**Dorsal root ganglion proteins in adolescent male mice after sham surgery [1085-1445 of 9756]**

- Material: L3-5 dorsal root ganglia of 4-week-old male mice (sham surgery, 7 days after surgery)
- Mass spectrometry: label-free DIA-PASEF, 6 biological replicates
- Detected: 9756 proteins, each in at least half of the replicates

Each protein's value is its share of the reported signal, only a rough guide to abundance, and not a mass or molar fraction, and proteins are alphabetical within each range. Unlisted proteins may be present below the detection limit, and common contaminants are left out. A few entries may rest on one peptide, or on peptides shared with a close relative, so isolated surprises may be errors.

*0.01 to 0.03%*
gene	accession	description
Aacs	Q9D2R0	Acetoacetyl-CoA synthetase
Aars1	Q8BGQ7	Alanine--tRNA ligase, cytoplasmic
Abce1	P61222	ATP-binding cassette sub-family E member 1
Ablim3	Q69ZX8	Actin-binding LIM protein 3
Acaca	Q5SWU9	Acetyl-CoA carboxylase 1
Acad11	Q80XL6	Acyl-CoA dehydrogenase family member 11
Acot1/Acot2	O55137	Acyl-coenzyme A thioesterase 1
Acot2	Q9QYR9	Acyl-coenzyme A thioesterase 2, mitochondrial
Acp6	Q8BP40	Lysophosphatidic acid phosphatase type 6
Acsbg1	Q99PU5	Long-chain-fatty-acid--CoA ligase ACSBG1
Acsl6	Q91WC3	Long-chain-fatty-acid--CoA ligase 6
Actr1b	Q8R5C5	Beta-centractin
Adam10	O35598	Disintegrin and metalloproteinase domain-containing protein 10
Adam17	Q9Z0F8	Disintegrin and metalloproteinase domain-containing protein 17
Adh5	P28474	Alcohol dehydrogenase class-3
Aifm1	Q9Z0X1	Apoptosis-inducing factor 1, mitochondrial
Aimp2	Q8R010	Aminoacyl tRNA synthase complex-interacting multifunctional protein 2
Akap8	Q9DBR0	A-kinase anchor protein 8
Aldh3a2	P47740	Aldehyde dehydrogenase family 3 member A2
Aldh7a1	Q9DBF1	Alpha-aminoadipic semialdehyde dehydrogenase
Ank2	Q8C8R3	Ankyrin-2
Anp32b	Q9EST5	Acidic leucine-rich nuclear phosphoprotein 32 family member B
Anxa1	P10107	Annexin A1
Ap3b2	Q9JME5	AP-3 complex subunit beta-2
Ap3d1	O54774	AP-3 complex subunit delta-1
Api5	O35841	Apoptosis inhibitor 5
Apool	Q78IK4	MICOS complex subunit Mic27
Aqp1	Q02013	Aquaporin-1
Arl1	P61211	ADP-ribosylation factor-like protein 1
Arl8b	Q9CQW2	ADP-ribosylation factor-like protein 8B
Arpc3	Q9JM76	Actin-related protein 2/3 complex subunit 3
Art3	Q8R2G4	Ecto-ADP-ribosyltransferase 3
Arvcf	P98203	Splicing regulator ARVCF
Asrgl1	Q8C0M9	Isoaspartyl peptidase/L-asparaginase
Ass1	P16460	Argininosuccinate synthase
Atic	Q9CWJ9	Bifunctional purine biosynthesis protein ATIC
Atp13a1	Q9EPE9	Endoplasmic reticulum transmembrane helix translocase
Atp6v1c1	Q9Z1G3	V-type proton ATPase subunit C 1
Atp6v1g1	Q9CR51	V-type proton ATPase subunit G 1
Atp6v1h	Q8BVE3	V-type proton ATPase subunit H
Bbs4	Q8C1Z7	BBSome complex member BBS4
Brcc3	P46737	Lys-63-specific deubiquitinase BRCC36
Btf3	Q64152	Transcription factor BTF3
Bub3	Q9WVA3	Mitotic checkpoint protein BUB3
Cab39	Q06138	Calcium-binding protein 39
Cacybp	Q9CXW3	Calcyclin-binding protein
Cadps	Q80TJ1	Calcium-dependent secretion activator 1
Capn1	O35350	Calpain-1 catalytic subunit
Cavin2	Q63918	Caveolae-associated protein 2
Cavin3	Q91VJ2	Caveolae-associated protein 3
Cbx1/Cbx3	P83917	Chromobox protein homolog 1
Cbx3	P23198	Chromobox protein homolog 3
Ccdc71	Q8VEG0	Coiled-coil domain-containing protein 71
Cd151	O35566	CD151 antigen
Cda	P56389	Cytidine deaminase
Cdc37	Q61081	Hsp90 co-chaperone Cdc37
Cep170	Q6A065	Centrosomal protein of 170 kDa
Ces1/Ces1c/Ces1d	Q8VCC2	Liver carboxylesterase 1
Chordc1	Q9D1P4	Cysteine and histidine-rich domain-containing protein 1
Chst12	Q99LL3	Carbohydrate sulfotransferase 12
Clgn	P52194	Calmegin
Clint1	Q99KN9	Clathrin interactor 1
Cmtm5	Q9D6G9	CKLF-like MARVEL transmembrane domain-containing protein 5
Cnn2/Cnn3	Q08093	Calponin-2
Cntfr	O88507	Ciliary neurotrophic factor receptor subunit alpha
Cog1	Q9Z160	Conserved oligomeric Golgi complex subunit 1
Cog4	Q8R1U1	Conserved oligomeric Golgi complex subunit 4
Col3a1	P08121	Collagen alpha-1(III) chain
Col5a1	O88207	Collagen alpha-1(V) chain
Comt	O88587	Catechol O-methyltransferase
Cops2	P61202	COP9 signalosome complex subunit 2
Cops3	O88543	COP9 signalosome complex subunit 3
Cops4	O88544	COP9 signalosome complex subunit 4
Coro1b	Q9WUM3	Coronin-1B
Cox7b	P56393	Cytochrome c oxidase subunit 7B, mitochondrial
Cplx1/Cplx2	P63040	Complexin-1
Cpt1a	P97742	Carnitine O-palmitoyltransferase 1, liver isoform
Cr1l	Q64735	Complement component receptor 1-like protein
Csnk2a1	Q60737	Casein kinase II subunit alpha
Csnk2b	P67871	Casein kinase II subunit beta
Ctnnbl1	Q9CWL8	Beta-catenin-like protein 1
Ctnnd1	P30999	Catenin delta-1
Ctsz	Q9WUU7	Cathepsin Z
Cttn	Q60598	Src substrate cortactin
Dbnl	Q62418	Drebrin-like protein
Dclk1	Q9JLM8	Serine/threonine-protein kinase DCLK1
Dcps	Q9DAR7	m7GpppX diphosphatase
Dctn3	Q9Z0Y1	Dynactin subunit 3
Dctn5	Q9QZB9	Dynactin subunit 5
Ddb1	Q3U1J4	DNA damage-binding protein 1
Dnaja2	Q9QYJ0	DnaJ homolog subfamily A member 2
Dnajb11	Q99KV1	DnaJ homolog subfamily B member 11
Dock11	A2AF47	Dedicator of cytokinesis protein 11
Dock2	Q8C3J5	Dedicator of cytokinesis protein 2
Dpp4	P28843	Dipeptidyl peptidase 4
Dpt	Q9QZZ6	Dermatopontin
Drp2	Q05AA6	Dystrophin-related protein 2
Dst	Q91ZU6	Dystonin
Dusp15	Q8R4V2	Dual specificity protein phosphatase 15
Dync1li2	Q6PDL0	Cytoplasmic dynein 1 light intermediate chain 2
Dynlrb1	P62627	Dynein light chain roadblock-type 1
Echs1	Q8BH95	Enoyl-CoA hydratase, mitochondrial
Eci1	P42125	Enoyl-CoA delta isomerase 1, mitochondrial
Eci2	Q9WUR2	Enoyl-CoA delta isomerase 2
Eefsec	Q9JHW4	Selenocysteine-specific elongation factor
Ehd4	Q9EQP2	EH domain-containing protein 4
Eif1/Eif1b	P48024	Eukaryotic translation initiation factor 1
Eif2s2	Q99L45	Eukaryotic translation initiation factor 2 subunit 2
Eif3f	Q9DCH4	Eukaryotic translation initiation factor 3 subunit F
Eif3g	Q9Z1D1	Eukaryotic translation initiation factor 3 subunit G
Eif3k	Q9DBZ5	Eukaryotic translation initiation factor 3 subunit K
Eif4a3	Q91VC3	Eukaryotic initiation factor 4A-III
Eif4h	Q9WUK2	Eukaryotic translation initiation factor 4H
Elavl1	P70372	ELAV-like protein 1
Elob	P62869	Elongin-B
Emc3	Q99KI3	ER membrane protein complex subunit 3
Eml1	Q05BC3	Echinoderm microtubule-associated protein-like 1
Eml2	Q7TNG5	Echinoderm microtubule-associated protein-like 2
Eml4	Q3UMY5	Echinoderm microtubule-associated protein-like 4
Erh	P84089	Enhancer of rudimentary homolog
Erlin2	Q8BFZ9	Erlin-2
Erp44	Q9D1Q6	Endoplasmic reticulum resident protein 44
Etfdh	Q921G7	Electron transfer flavoprotein-ubiquinone oxidoreductase, mitochondrial
FAM120A	Q6A0A9	Constitutive coactivator of PPAR-gamma-like protein 1
Fbn2	Q61555	Fibrillin-2
Fech	P22315	Ferrochelatase, mitochondrial
Fgf1	P61148	Fibroblast growth factor 1
Fhip2a	Q8CDM8	FHF complex subunit HOOK interacting protein 2A
Fhl1	P97447	Four and a half LIM domains protein 1
Fis1	Q9CQ92	Mitochondrial fission 1 protein
Fkbp8	O35465	Peptidyl-prolyl cis-trans isomerase FKBP8
Flot2	Q60634	Flotillin-2
Fmo1	P50285	Flavin-containing monooxygenase 1
Fxyd1	Q9Z239	Phospholemman
Gaa	P70699	Lysosomal alpha-glucosidase
Gabarapl2	P60521	Gamma-aminobutyric acid receptor-associated protein-like 2
Gc	P21614	Vitamin D-binding protein
Gdap1	O88741	Ganglioside-induced differentiation-associated protein 1
Get3	O54984	ATPase GET3
Gng2	P63213	Guanine nucleotide-binding protein G(I)/G(S)/G(O) subunit gamma-2
Golga1	Q9CW79	Golgin subfamily A member 1
Gpd1l	Q3ULJ0	Glycerol-3-phosphate dehydrogenase 1-like protein
Gpx4	O70325	Phospholipid hydroperoxide glutathione peroxidase GPX4
Grb2	Q60631	Growth factor receptor-bound protein 2
H2-D1	H2-D1	
Hbb-b2	P02089	Hemoglobin subunit beta-2
Hdac1/Hdac2	O09106	Histone deacetylase 1
Hdhd2	Q3UGR5	Haloacid dehalogenase-like hydrolase domain-containing protein 2
Hkdc1	Q91W97	Hexokinase HKDC1
Hmg20a	Q9DC33	High mobility group protein 20A
Hnrnpa0	Q9CX86	Heterogeneous nuclear ribonucleoprotein A0
Hnrnpll	Q921F4	Heterogeneous nuclear ribonucleoprotein L-like
Hsdl2	Q2TPA8	Hydroxysteroid dehydrogenase-like protein 2
Hspa12b	Q9CZJ2	Heat shock 70 kDa protein 12B
Hspa4l	P48722	Heat shock 70 kDa protein 4L
Iars2	Q8BIJ6	Isoleucine--tRNA ligase, mitochondrial
Idi1	P58044	Isopentenyl-diphosphate Delta-isomerase 1
Ilf2	Q9CXY6	Interleukin enhancer-binding factor 2
Ilf3	Q9Z1X4	Interleukin enhancer-binding factor 3
Impa1	O55023	Inositol monophosphatase 1
Inpp1	P49442	Inositol polyphosphate 1-phosphatase
Inpp5f	Q8CDA1	Phosphatidylinositide phosphatase SAC2
Ipo5	Q8BKC5	Importin-5
Iqgap1	Q9JKF1	Ras GTPase-activating-like protein IQGAP1
Irs2	P81122	Insulin receptor substrate 2
Islr	Q6GU68	Immunoglobulin superfamily containing leucine-rich repeat protein
Itga7	Q61738	Integrin alpha-7
Itgb3	O54890	Integrin beta-3
Ivd	Q9JHI5	Isovaleryl-CoA dehydrogenase, mitochondrial
Jam3	Q9D8B7	Junctional adhesion molecule C
Kdsr	Q6GV12	3-ketodihydrosphingosine reductase
Khsrp	Q3U0V1	Far upstream element-binding protein 2
Kiaa0319l	Q8K135	Dyslexia-associated protein KIAA0319-like protein
Kif1a/Kif1b/Kif1c	P33173	Kinesin-like protein KIF1A
Kng1	O08677	Kininogen-1
Lamtor2	Q9JHS3	Ragulator complex protein LAMTOR2
Lancl1	O89112	Glutathione S-transferase LANCL1
Lias	Q99M04	Lipoyl synthase, mitochondrial
Lman1	Q9D0F3	Protein ERGIC-53
Lmnb2	P21619	Lamin-B2
Lrpprc	Q6PB66	Leucine-rich PPR motif-containing protein, mitochondrial
Lsm12	Q9D0R8	Protein LSM12
M6pr	P24668	Cation-dependent mannose-6-phosphate receptor
Map2	P20357	Microtubule-associated protein 2
Map2k4	P47809	Dual specificity mitogen-activated protein kinase kinase 4
Map7d2	A2AG50	MAP7 domain-containing protein 2
Mat2a	Q3THS6	S-adenosylmethionine synthase isoform type-2
Mecp2	Q9Z2D6	Methyl-CpG-binding protein 2
Mecr	Q9DCS3	Enoyl-[acyl-carrier-protein] reductase, mitochondrial
Mgst3	Q9CPU4	Glutathione S-transferase 3, mitochondrial
Mical1	Q8VDP3	[F-actin]-monooxygenase MICAL1
Mogs	Q80UM7	Mannosyl-oligosaccharide glucosidase
Mpc1	P63030	Mitochondrial pyruvate carrier 1
Mpdu1	Q9R0Q9	Mannose-P-dolichol utilization defect 1 protein
Mrc1	Q61830	Macrophage mannose receptor 1
Mtarc2	Q922Q1	Mitochondrial amidoxime reducing component 2
Mtch1	Q791T5	Mitochondrial carrier homolog 1
Mtch2	Q791V5	Mitochondrial carrier homolog 2
Mtdh	Q80WJ7	Protein LYRIC
Mthfd1	Q922D8	C-1-tetrahydrofolate synthase, cytoplasmic
Mtnd4	P03911	NADH-ubiquinone oxidoreductase chain 4
Mvd	Q99JF5	Diphosphomevalonate decarboxylase
Myo18a	Q9JMH9	Unconventional myosin-XVIIIa
Naa50	Q6PGB6	N-alpha-acetyltransferase 50
Nae1	Q8VBW6	NEDD8-activating enzyme E1 regulatory subunit
Nampt	Q99KQ4	Nicotinamide phosphoribosyltransferase
Napb	P28663	Beta-soluble NSF attachment protein
Napg	Q9CWZ7	Gamma-soluble NSF attachment protein
Naxd	Q9CZ42	ATP-dependent (S)-NAD(P)H-hydrate dehydratase
Nckap1	P28660	Nck-associated protein 1
Ndufa11	Q9D8B4	NADH dehydrogenase [ubiquinone] 1 alpha subcomplex subunit 11
Ndufa2	Q9CQ75	NADH dehydrogenase [ubiquinone] 1 alpha subcomplex subunit 2
Ndufa5	Q9CPP6	NADH dehydrogenase [ubiquinone] 1 alpha subcomplex subunit 5
Ndufa6	Q9CQZ5	NADH dehydrogenase [ubiquinone] 1 alpha subcomplex subunit 6
Ndufa7	Q9Z1P6	NADH dehydrogenase [ubiquinone] 1 alpha subcomplex subunit 7
Ndufaf2	Q59J78	NADH dehydrogenase [ubiquinone] 1 alpha subcomplex assembly factor 2
Ndufb6	Q3UIU2	NADH dehydrogenase [ubiquinone] 1 beta subcomplex subunit 6
Ndufb7	Q9CR61	NADH dehydrogenase [ubiquinone] 1 beta subcomplex subunit 7
Ndufb8	Q9D6J5	NADH dehydrogenase [ubiquinone] 1 beta subcomplex subunit 8, mitochondrial
Ndufc2	Q9CQ54	NADH dehydrogenase [ubiquinone] 1 subunit C2
Ndufs6	P52503	NADH dehydrogenase [ubiquinone] iron-sulfur protein 6, mitochondrial
Nedd4	P46935	E3 ubiquitin-protein ligase NEDD4
Nfat5	Q9WV30	Nuclear factor of activated T-cells 5
Nol3	Q9D1X0	Nucleolar protein 3
Npepps	Q11011	Puromycin-sensitive aminopeptidase
Nploc4	P60670	Nuclear protein localization protein 4 homolog
Nptn	P97300	Neuroplastin
Nsfl1c	Q9CZ44	NSFL1 cofactor p47
Nudc	O35685	Nuclear migration protein nudC
Nutf2	P61971	Nuclear transport factor 2
Opa1	P58281	Dynamin-like GTPase OPA1, mitochondrial
Osbpl3	Q9DBS9	Oxysterol-binding protein-related protein 3
Ostc	Q78XF5	Oligosaccharyltransferase complex subunit OSTC
Pacsin2	Q9WVE8	Protein kinase C and casein kinase substrate in neurons protein 2
Pc	Q05920	Pyruvate carboxylase, mitochondrial
Pcmt1	P23506	Protein-L-isoaspartate(D-aspartate) O-methyltransferase
Pdap1	Q3UHX2	28 kDa heat- and acid-stable phosphoprotein
Pdcd6ip	Q9WU78	Programmed cell death 6-interacting protein
Pdhx	Q8BKZ9	Pyruvate dehydrogenase protein X component, mitochondrial
Pdxdc1	Q99K01	Pyridoxal-dependent decarboxylase domain-containing protein 1
Pea15	Q62048	Astrocytic phosphoprotein PEA-15
Pgam2	O70250	Phosphoglycerate mutase 2
Pgm2l1	Q8CAA7	Glucose 1,6-bisphosphate synthase
Pigz	Q8BTP0	GPI alpha-1,2-mannosyltransferase 4
Polr2g	P62488	DNA-directed RNA polymerase II subunit RPB7
Ppa1	Q9D819	Inorganic pyrophosphatase
Ppm1a/Ppm1b	P49443	Protein phosphatase 1A
Ppme1	Q8BVQ5	Protein phosphatase methylesterase 1
Ppp1r2	Q9DCL8	Protein phosphatase inhibitor 2
Ppp2r5b	Q6PD28	Serine/threonine-protein phosphatase 2A 56 kDa regulatory subunit beta isoform
Ppp3r1	Q63810	Calcineurin subunit B type 1
Praf2	Q9JIG8	PRA1 family protein 2
Preb	Q9WUQ2	Guanine nucleotide-exchange factor SEC12
Prepl	Q8C167	Prolyl endopeptidase-like
Prkra	Q9WTX2	Interferon-inducible double-stranded RNA-dependent protein kinase activator A
Prpf19	Q99KP6	Pre-mRNA-processing factor 19
Prpsap1/Prpsap2	Q9D0M1	Phosphoribosyl pyrophosphate synthase-associated protein 1
Psip1	Q99JF8	PC4 and SFRS1-interacting protein
Psmb3	Q9R1P1	Proteasome subunit beta type-3
Psmc4	P54775	26S proteasome regulatory subunit 6B
Psmd13	Q9WVJ2	26S proteasome non-ATPase regulatory subunit 13
Psmd4	O35226	26S proteasome non-ATPase regulatory subunit 4
Psmd7	P26516	26S proteasome non-ATPase regulatory subunit 7
Pspc1	Q8R326	Paraspeckle component 1
Ptbp2	Q91Z31	Polypyrimidine tract-binding protein 2
Ptgds	O09114	Prostaglandin-H2 D-isomerase
Rab21	P35282	Ras-related protein Rab-21
Rab4b	Q91ZR1	Ras-related protein Rab-4B
Raly	Q64012	RNA-binding protein Raly
Ranbp1	P34022	Ran-specific GTPase-activating protein
Rangap1	P46061	Ran GTPase-activating protein 1
Rbbp4/Rbbp7	Q60972	Histone-binding protein RBBP4
Rbms1/Rbms3	Q91W59	RNA-binding motif, single-stranded-interacting protein 1
Rcn3	Q8BH97	Reticulocalbin-3
Rdx	P26043	Radixin
Rgs3	Q9DC04	Regulator of G-protein signaling 3
Ripk1	Q60855	Receptor-interacting serine/threonine-protein kinase 1
Rnh1	Q91VI7	Ribonuclease inhibitor
Rps6ka1/Rps6ka2/Rps6ka3	P18653	Ribosomal protein S6 kinase alpha-1
RTRAF	Q9CQE8	RNA transcription, translation and transport factor protein
Ruvbl1	P60122	RuvB-like 1
S100a11	P50543	Protein S100-A11
S100a13	P97352	Protein S100-A13
Sae1	Q9R1T2	SUMO-activating enzyme subunit 1
Sar1a/Sar1b	P36536	Small COPII coat GTPase SAR1A
Sec11a	Q9R0P6	Signal peptidase complex catalytic subunit SEC11A
Sec31a	Q3UPL0	Protein transport protein Sec31A
Sec61a1/Sec61a2	P61620	Protein transport protein Sec61 subunit alpha isoform 1
Sec61g	P60060	Protein transport protein Sec61 subunit gamma
Sf3b1	Q99NB9	Splicing factor 3B subunit 1
Sf3b3	Q921M3	Splicing factor 3B subunit 3
Sgcd	P82347	Delta-sarcoglycan
Sh3glb2	Q8R3V5	Endophilin-B2
Sh3pxd2a	O89032	SH3 and PX domain-containing protein 2A
Sirt2	Q8VDQ8	NAD-dependent protein deacetylase sirtuin-2
Slc25a22	Q9D6M3	Mitochondrial glutamate carrier 1
Slc27a4	Q91VE0	Long-chain fatty acid transport protein 4
Slc30a9	Q5IRJ6	Proton-coupled zinc antiporter SLC30A9, mitochondrial
Slc3a2	P10852	Amino acid transporter heavy chain SLC3A2
Slc44a2	Q8BY89	Choline transporter-like protein 2
Slc4a1	P04919	Band 3 anion transport protein
Snap91	Q61548	Clathrin coat assembly protein AP180
Snrnp200	Q6P4T2	U5 small nuclear ribonucleoprotein 200 kDa helicase
Snrnp70	Q62376	U1 small nuclear ribonucleoprotein 70 kDa
Snrpb/Snrpn	P27048	Small nuclear ribonucleoprotein-associated protein B
Snrpd3	P62320	Small nuclear ribonucleoprotein Sm D3
Snrpe	P62305	Small nuclear ribonucleoprotein E
Sntb1	Q99L88	Beta-1-syntrophin
Snx5/Snx6	Q9D8U8	Sorting nexin-5
Snx6	Q6P8X1	Sorting nexin-6
Snx7	Q9CY18	Sorting nexin-7
Sorbs1	Q62417	Sorbin and SH3 domain-containing protein 1
Sorcs2	Q9EPR5	VPS10 domain-containing receptor SorCS2
Spcs2	Q9CYN2	Signal peptidase complex subunit 2
Srprb	P47758	Signal recognition particle receptor subunit beta
Srsf6	Q3TWW8	Serine/arginine-rich splicing factor 6
Ssr3	Q9DCF9	Translocon-associated protein subunit gamma
St3gal5	O88829	Lactosylceramide alpha-2,3-sialyltransferase
Stk39	Q9Z1W9	STE20/SPS1-related proline-alanine-rich protein kinase
Stoml2	Q99JB2	Stomatin-like protein 2, mitochondrial
Stt3a	P46978	Dolichyl-diphosphooligosaccharide--protein glycosyltransferase subunit STT3A
Stt3b	Q3TDQ1	Dolichyl-diphosphooligosaccharide--protein glycosyltransferase subunit STT3B
Stx12	Q9ER00	Syntaxin-12
Stx7	O70439	Syntaxin-7
Stxbp6	Q8R3T5	Syntaxin-binding protein 6
Sycp1	Q62209	Synaptonemal complex protein 1
Syngr3	Q8R191	Synaptogyrin-3
Synj1	Q8CHC4	Synaptojanin-1
Sypl1	O09117	Synaptophysin-like protein 1
Tars1	Q9D0R2	Threonine--tRNA ligase 1, cytoplasmic
Tars3	Q8BLY2	Threonine--tRNA ligase 2, cytoplasmic
Tax1bp3	Q9DBG9	Tax1-binding protein 3
Tceal3/Tceal5	Q8R0A5	Transcription elongation factor A protein-like 3
Tgm2	P21981	Protein-glutamine gamma-glutamyltransferase 2
Thnsl1	Q8BH55	Threonine synthase-like 1
Thop1	Q8C1A5	Thimet oligopeptidase
Tln2	Q71LX4	Talin-2
Tmod2	Q9JKK7	Tropomodulin-2
Tollip	Q9QZ06	Toll-interacting protein
Trim2	Q9ESN6	Tripartite motif-containing protein 2
Ttc7b	E9Q6P5	Tetratricopeptide repeat protein 7B
U2af2	P26369	Splicing factor U2AF 65 kDa subunit
Uba2	Q9Z1F9	SUMO-activating enzyme subunit 2
Ube2d2/Ube2d2b/Ube2d3	P62838	Ubiquitin-conjugating enzyme E2 D2
Ubl4a	P21126	Ubiquitin-like protein 4A
Ugp2	Q91ZJ5	UTP--glucose-1-phosphate uridylyltransferase
Ugt1a6	Q64435	UDP-glucuronosyltransferase 1A6
Ugt8	Q64676	2-hydroxyacylsphingosine 1-beta-galactosyltransferase
Unc80	Q8BLN6	Protein unc-80 homolog
Uqcrb	Q9D855	Cytochrome b-c1 complex subunit 7
Usp14	Q9JMA1	Ubiquitin carboxyl-terminal hydrolase 14
Usp9x	P70398	Ubiquitin carboxyl-terminal hydrolase 9X
Vamp2/Vamp3	P63044	Vesicle-associated membrane protein 2
Vamp4	O70480	Vesicle-associated membrane protein 4
Vars2	Q3U2A8	Valine--tRNA ligase, mitochondrial
Vps51	Q3UVL4	Vacuolar protein sorting-associated protein 51 homolog
Wasf1	Q8R5H6	Actin-binding protein WASF1
Washc4	Q3UMB9	WASH complex subunit 4
Wrnip1	Q91XU0	ATPase WRNIP1
Ybx3	Q9JKB3	Y-box-binding protein 3
Ythdf1/Ythdf2/Ythdf3	P59326	YTH domain-containing family protein 1